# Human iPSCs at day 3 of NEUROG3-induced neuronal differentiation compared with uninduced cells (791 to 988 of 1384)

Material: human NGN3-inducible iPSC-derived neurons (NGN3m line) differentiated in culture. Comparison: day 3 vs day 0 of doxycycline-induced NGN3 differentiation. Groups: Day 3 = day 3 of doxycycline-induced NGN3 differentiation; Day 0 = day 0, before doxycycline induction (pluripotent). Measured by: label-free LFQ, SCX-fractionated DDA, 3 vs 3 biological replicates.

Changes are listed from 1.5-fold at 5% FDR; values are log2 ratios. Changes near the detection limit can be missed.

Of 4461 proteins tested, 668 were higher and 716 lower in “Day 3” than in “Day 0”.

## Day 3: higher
GINS1 (DNA replication complex GINS protein PSF1) [Q14691]: +0.9; ITPA (Inosine triphosphate pyrophosphatase) [Q9BY32]: +0.9; GNAS (Guanine nucleotide-binding protein G(s) subunit alpha isoforms XLas) [Q5JWF2]: +0.9; ZNF512 (Zinc finger protein 512) [Q96ME7]: +0.9; LSM6 (U6 snRNA-associated Sm-like protein LSm6) [P62312]: +0.9; FTL (Ferritin light chain) [P02792]: +0.9; KATNB1 (Katanin p80 WD40 repeat-containing subunit B1) [Q9BVA0]: +0.9; ZNF428 (Zinc finger protein 428) [Q96B54]: +0.9; HIKESHI (Protein Hikeshi) [Q53FT3]: +0.9; CPS1 (Carbamoyl-phosphate synthase [ammonia], mitochondrial) [P31327]: +0.9; USP4 (Ubiquitin carboxyl-terminal hydrolase 4) [Q13107]: +0.9; CPVL (Probable serine carboxypeptidase CPVL) [Q9H3G5]: +0.9; SEPTIN7 (Septin-7) [Q16181]: +0.9; VPS35L (VPS35 endosomal protein-sorting factor-like) [Q7Z3J2]: +0.9; MTA2 (Metastasis-associated protein MTA2) [O94776]: +0.9; PC (Pyruvate carboxylase, mitochondrial) [P11498]: +0.9; TAF2 (Transcription initiation factor TFIID subunit 2) [Q6P1X5]: +0.9; STXBP2 (Syntaxin-binding protein 2) [Q15833]: +0.9; SRGAP2/SRGAP2C/SRGAP2B (SLIT-ROBO Rho GTPase-activating protein 2) [O75044]: +0.9; SFXN1 (Sideroflexin-1) [Q9H9B4]: +0.9; ACADVL (Very long-chain specific acyl-CoA dehydrogenase, mitochondrial) [P49748]: +0.9; APOOL (MICOS complex subunit MIC27) [Q6UXV4]: +0.9; USP47 (Ubiquitin carboxyl-terminal hydrolase 47) [Q96K76]: +0.9; TUBB6 (Tubulin beta-6 chain) [Q9BUF5]: +0.9; LIMD2 (LIM domain-containing protein 2) [Q9BT23]: +0.9; SH3PXD2B (SH3 and PX domain-containing protein 2B) [A1X283]: +0.9; PPP4R1 (Serine/threonine-protein phosphatase 4 regulatory subunit 1) [Q8TF05]: +0.9; SMYD3 (Histone-lysine N-methyltransferase SMYD3) [Q9H7B4]: +0.9; EXOC1 (Exocyst complex component 1) [Q9NV70]: +0.9.
PRDX1 (Peroxiredoxin-1) [Q06830]: +0.9; ZNF608 (Zinc finger protein 608) [Q9ULD9]: +0.9; PRDX5 (Peroxiredoxin-5, mitochondrial) [P30044]: +0.9; DCTN1 (Dynactin subunit 1) [Q14203]: +0.9; HAT1 (Histone acetyltransferase type B catalytic subunit) [O14929]: +0.9; YIPF5 (Protein YIPF5) [Q969M3]: +0.9; SAR1A (Small COPII coat GTPase SAR1A) [Q9NR31]: +0.9; CLPP (ATP-dependent Clp protease proteolytic subunit, mitochondrial) [Q16740]: +0.9; GABPA (GA-binding protein alpha chain) [Q06546]: +0.9; LUC7L2 (Putative RNA-binding protein Luc7-like 2) [Q9Y383]: +0.9; HDAC1 (Histone deacetylase 1) [Q13547]: +0.9; GGH (Gamma-glutamyl hydrolase) [Q92820]: +0.9; DEGS1 (Sphingolipid delta(4)-desaturase DES1) [O15121]: +0.9; TRA2A (Transformer-2 protein homolog alpha) [Q13595]: +0.9; CEP170 (Centrosomal protein of 170 kDa) [Q5SW79]: +0.9; DDT/DDTL (D-dopachrome decarboxylase) [P30046]: +0.9; AP2A2 (AP-2 complex subunit alpha-2) [O94973]: +0.9; DUS3L (tRNA-dihydrouridine(47) synthase [NAD(P)(+)]-like) [Q96G46]: +0.9; DCTN2 (Dynactin subunit 2) [Q13561]: +0.9; APEX1 (DNA repair nuclease/redox regulator APEX1) [P27695]: +0.9; AK3 (GTP:AMP phosphotransferase AK3, mitochondrial) [Q9UIJ7]: +0.9; SEPTIN6 (Septin-6) [Q14141]: +0.9; HINT1 (Adenosine 5'-monophosphoramidase HINT1) [P49773]: +0.9; LMCD1 (LIM and cysteine-rich domains protein 1) [Q9NZU5]: +0.9; NTMT1 (N-terminal Xaa-Pro-Lys N-methyltransferase 1) [Q9BV86]: +0.9; TECR (Very-long-chain enoyl-CoA reductase) [Q9NZ01]: +0.9; CTSB (Cathepsin B) [P07858]: +0.9; PMVK (Phosphomevalonate kinase) [Q15126]: +0.9; GANAB (Neutral alpha-glucosidase AB) [Q14697]: +0.9.
CTSZ (Cathepsin Z) [Q9UBR2]: +0.9; LRCH4 (Leucine-rich repeat and calponin homology domain-containing protein 4) [O75427]: +0.9; UBE2T (Ubiquitin-conjugating enzyme E2 T) [Q9NPD8]: +0.9; SNX4 (Sorting nexin-4) [O95219]: +0.9; ATP5MJ (ATP synthase F(0) complex subunit j, mitochondrial) [P56378]: +0.9; SDCBP (Syntenin-1) [O00560]: +0.9; MPST (3-mercaptopyruvate sulfurtransferase) [P25325]: +0.8; TDG (G/T mismatch-specific thymine DNA glycosylase) [Q13569]: +0.8; TBCB (Tubulin-folding cofactor B) [Q99426]: +0.8; SEC23A (Protein transport protein Sec23A) [Q15436]: +0.8; UBE2L3 (Ubiquitin-conjugating enzyme E2 L3) [P68036]: +0.8; KIF5B (Kinesin-1 heavy chain) [P33176]: +0.8; AFDN (Afadin) [P55196]: +0.8; BCAP31 (B-cell receptor-associated protein 31) [P51572]: +0.8; SS18 (Protein SSXT) [Q15532]: +0.8; PPP1R8 (Nuclear inhibitor of protein phosphatase 1) [Q12972]: +0.8; MAP7D3 (MAP7 domain-containing protein 3) [Q8IWC1]: +0.8; TBL2 (Transducin beta-like protein 2) [Q9Y4P3]: +0.8; DDAH2 (Putative hydrolase DDAH2) [O95865]: +0.8; RALY (RNA-binding protein Raly) [Q9UKM9]: +0.8; CDK5RAP3 (CDK5 regulatory subunit-associated protein 3) [Q96JB5]: +0.8; NECAP1 (Adaptin ear-binding coat-associated protein 1) [Q8NC96]: +0.8; TDRKH (Tudor and KH domain-containing protein) [Q9Y2W6]: +0.8; CIRBP (Cold-inducible RNA-binding protein) [Q14011]: +0.8; RCN2 (Reticulocalbin-2) [Q14257]: +0.8; ACTR10 (Actin-related protein 10) [Q9NZ32]: +0.8; WASL (Actin nucleation-promoting factor WASL) [O00401]: +0.8; PPP2R5D (Serine/threonine-protein phosphatase 2A 56 kDa regulatory subunit delta isoform) [Q14738]: +0.8; MSI2 (RNA-binding protein Musashi homolog 2) [Q96DH6]: +0.8.
COMMD3-BMI1 (Polycomb complex protein BMI-1) [R4GMX3]: +0.8; HNRNPA3 (Heterogeneous nuclear ribonucleoprotein A3) [P51991]: +0.8; SNX3 (Sorting nexin-3) [O60493]: +0.8; ESD (S-formylglutathione hydrolase) [P10768]: +0.8; SPAG9 (C-Jun-amino-terminal kinase-interacting protein 4) [O60271]: +0.8; SET/SETSIP (Protein SET) [Q01105]: +0.8; GIT2 (ARF GTPase-activating protein GIT2) [Q14161]: +0.8; GSTM2 (Glutathione S-transferase Mu 2) [P28161]: +0.8; BPNT2 (Golgi-resident adenosine 3',5'-bisphosphate 3'-phosphatase) [Q9NX62]: +0.8; IDH3G (Isocitrate dehydrogenase [NAD] subunit gamma, mitochondrial) [P51553]: +0.8; PTPRD (Receptor-type tyrosine-protein phosphatase delta) [P23468]: +0.8.

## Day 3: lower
PMS1 (PMS1 protein homolog 1) [P54277]: -0.9; APP (Amyloid-beta precursor protein) [P05067]: -0.9; RECQL5 (ATP-dependent DNA helicase Q5) [O94762]: -0.9; RSU1 (Ras suppressor protein 1) [Q15404]: -0.9; UPF3B (Regulator of nonsense transcripts 3B) [Q9BZI7]: -0.9; YTHDF1 (YTH domain-containing family protein 1) [Q9BYJ9]: -0.9; POLR2D (DNA-directed RNA polymerase II subunit RPB4) [O15514]: -0.9; TTC19 (Tetratricopeptide repeat protein 19, mitochondrial) [Q6DKK2]: -0.9; POLR1G (DNA-directed RNA polymerase I subunit RPA34) [O15446]: -0.9.
TTC27 (Tetratricopeptide repeat protein 27) [Q6P3X3]: -0.9; EHBP1 (EH domain-binding protein 1) [Q8NDI1]: -0.9; ANKRD17 (Ankyrin repeat domain-containing protein 17) [O75179]: -0.9; ATP11C (Phospholipid-transporting ATPase IG) [Q8NB49]: -0.9; ZNF532 (Zinc finger protein 532) [Q9HCE3]: -0.9; DIMT1 (Dimethyladenosine transferase) [Q9UNQ2]: -0.9; ATP2C1 (Calcium-transporting ATPase type 2C member 1) [P98194]: -0.9; ATP1B3 (Sodium/potassium-transporting ATPase subunit beta-3) [P54709]: -0.9; STAT3 (Signal transducer and activator of transcription 3) [P40763]: -0.9.
NACA (Nascent polypeptide-associated complex subunit alpha) [Q13765]: -0.9; PTTG1/PTTG2 (Securin) [O95997]: -0.9; UCHL1 (Ubiquitin carboxyl-terminal hydrolase isozyme L1) [P09936]: -0.9; CBL (E3 ubiquitin-protein ligase CBL) [P22681]: -0.9; INTS7 (Integrator complex subunit 7) [Q9NVH2]: -0.9; SBNO1 (Protein strawberry notch homolog 1) [A3KN83]: -0.9; SIRT1 (NAD-dependent protein deacetylase sirtuin-1) [Q96EB6]: -0.9; MAK16 (Protein MAK16 homolog) [Q9BXY0]: -0.9; CARMIL1 (F-actin-uncapping protein LRRC16A) [Q5VZK9]: -0.9.
PCM1 (Pericentriolar material 1) [A0A5H1ZRS1]: -0.9; ARL2 (ADP-ribosylation factor-like protein 2) [P36404]: -0.9; LLGL1 (Lethal(2) giant larvae protein homolog 1) [Q15334]: -0.9; SNX27 (Sorting nexin-27) [Q96L92]: -0.9; PLK1 (Serine/threonine-protein kinase PLK1) [P53350]: -0.9; ATF7IP (Activating transcription factor 7-interacting protein 1) [Q6VMQ6]: -0.9; RPUSD3 (Mitochondrial mRNA pseudouridine synthase RPUSD3) [Q6P087]: -0.9; RCC1L (RCC1-like G exchanging factor-like protein) [Q96I51]: -0.9; ALAS1 (5-aminolevulinate synthase, non-specific, mitochondrial) [P13196]: -0.9.
DNAJB6 (DnaJ homolog subfamily B member 6) [O75190]: -0.9; RHOT2 (Mitochondrial Rho GTPase 2) [Q8IXI1]: -0.9; CAB39 (Calcium-binding protein 39) [Q9Y376]: -0.9; PTPN12 (Tyrosine-protein phosphatase non-receptor type 12) [Q05209]: -0.9; FTSJ3 (pre-rRNA 2'-O-ribose RNA methyltransferase FTSJ3) [Q8IY81]: -0.9; SMARCAL1 (SWI/SNF-related matrix-associated actin-dependent regulator of chromatin subfamily A-like protein 1) [Q9NZC9]: -0.9; SPTLC2 (Serine palmitoyltransferase 2) [O15270]: -0.9; RPP38 (Ribonuclease P protein subunit p38) [P78345]: -0.9; ADSS2 (Adenylosuccinate synthetase isozyme 2) [P30520]: -0.9.
RIOK2 (Serine/threonine-protein kinase RIO2) [Q9BVS4]: -0.9; METTL13 (eEF1A lysine and N-terminal methyltransferase) [Q8N6R0]: -0.9; TARS1 (Threonine--tRNA ligase 1, cytoplasmic) [P26639]: -0.9; HYDIN (Hydrocephalus-inducing protein homolog) [Q4G0P3]: -0.9; KIF21A (Kinesin-like protein KIF21A) [Q7Z4S6]: -0.9; SEPHS1 (Selenide, water dikinase 1) [P49903]: -0.9; SHC1 (SHC-transforming protein 1) [P29353]: -0.9; CHMP2B (Charged multivesicular body protein 2b) [Q9UQN3]: -0.9; VAMP8 (Vesicle-associated membrane protein 8) [Q9BV40]: -0.9.
USP25 (Ubiquitin carboxyl-terminal hydrolase 25) [Q9UHP3]: -0.9; APOE (Apolipoprotein E) [P02649]: -0.9; LMO4 (LIM domain transcription factor LMO4) [P61968]: -0.9; WDR44 (WD repeat-containing protein 44) [Q5JSH3]: -0.9; MRPL54 (Large ribosomal subunit protein mL54) [Q6P161]: -0.9; GLMN (Glomulin) [Q92990]: -0.9; PAK1 (Serine/threonine-protein kinase PAK 1) [Q13153]: -0.9; ARFRP1 (ADP-ribosylation factor-related protein 1) [Q13795]: -0.9; HSBP1 (Heat shock factor-binding protein 1) [O75506]: -0.9.
MTA3 (Metastasis-associated protein MTA3) [Q9BTC8]: -0.8; CTNNB1 (Catenin beta-1) [P35222]: -0.8; NVL (Nuclear valosin-containing protein-like) [O15381]: -0.8; GNL3 (Guanine nucleotide-binding protein-like 3) [Q9BVP2]: -0.8; NCK2 (Cytoplasmic protein NCK2) [O43639]: -0.8; GFUS (GDP-L-fucose synthase) [Q13630]: -0.8; L2HGDH (L-2-hydroxyglutarate dehydrogenase, mitochondrial) [Q9H9P8]: -0.8; TBC1D9B (TBC1 domain family member 9B) [Q66K14]: -0.8; FAM111B (Serine protease FAM111B) [Q6SJ93]: -0.8.
GRSF1 (G-rich sequence factor 1) [Q12849]: -0.8; FNBP1L (Formin-binding protein 1-like) [Q5T0N5]: -0.8; PTPRF (Receptor-type tyrosine-protein phosphatase F) [P10586]: -0.8; SLC30A9 (Proton-coupled zinc antiporter SLC30A9, mitochondrial) [Q6PML9]: -0.8; NDUFAF2 (NADH dehydrogenase [ubiquinone] 1 alpha subcomplex assembly factor 2) [Q8N183]: -0.8; PSIP1 (PC4 and SFRS1-interacting protein) [O75475]: -0.8; TOP2A (DNA topoisomerase 2-alpha) [P11388]: -0.8; GMDS (GDP-mannose 4,6 dehydratase) [O60547]: -0.8; RCC2 (Protein RCC2) [Q9P258]: -0.8.
SPTBN1 (Spectrin beta chain, non-erythrocytic 1) [Q01082]: -0.8; TPMT (Thiopurine S-methyltransferase) [P51580]: -0.8; TLN2 (Talin-2) [Q9Y4G6]: -0.8; KDM2A (Lysine-specific demethylase 2A) [Q9Y2K7]: -0.8; MSH6 (DNA mismatch repair protein Msh6) [P52701]: -0.8; MYBBP1A (Myb-binding protein 1A) [Q9BQG0]: -0.8; DDX21 (Nucleolar RNA helicase 2) [Q9NR30]: -0.8; CBS (Cystathionine beta-synthase) [P35520]: -0.8; WDR74 (WD repeat-containing protein 74) [Q6RFH5]: -0.8.
FASTKD2 (FAST kinase domain-containing protein 2, mitochondrial) [Q9NYY8]: -0.8; FAM162A (Protein FAM162A) [Q96A26]: -0.8; TPX2 (Targeting protein for Xklp2) [Q9ULW0]: -0.8; RAB5A (Ras-related protein Rab-5A) [P20339]: -0.8; CCDC86 (Coiled-coil domain-containing protein 86) [Q9H6F5]: -0.8; WDR46 (WD repeat-containing protein 46) [O15213]: -0.8; NACC1 (Nucleus accumbens-associated protein 1) [Q96RE7]: -0.8; TTF2 (Transcription termination factor 2) [Q9UNY4]: -0.8; CLP1 (Polyribonucleotide 5'-hydroxyl-kinase Clp1) [Q92989]: -0.8.
NIBAN2 (Protein Niban 2) [Q96TA1]: -0.8.